# Bacteroides thetaiotaomicron BT_2838 – Putative lipoprotein releasing system transmembrane permease

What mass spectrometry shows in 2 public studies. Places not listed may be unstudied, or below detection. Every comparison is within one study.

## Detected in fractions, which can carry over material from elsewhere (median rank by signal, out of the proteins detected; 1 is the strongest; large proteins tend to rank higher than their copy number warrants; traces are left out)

• cultured cells, membranes	#860 of 3200 (1 study)

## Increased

• BT1221 (G6PDH) deletion vs wild type — whole cells of Bacteroides thetaiotaomicron VPI-5482 — 1.8-fold (n=6)
• rokA (glucokinase) deletion vs wild type — whole cells of Bacteroides thetaiotaomicron VPI-5482 — 1.6-fold (n=5)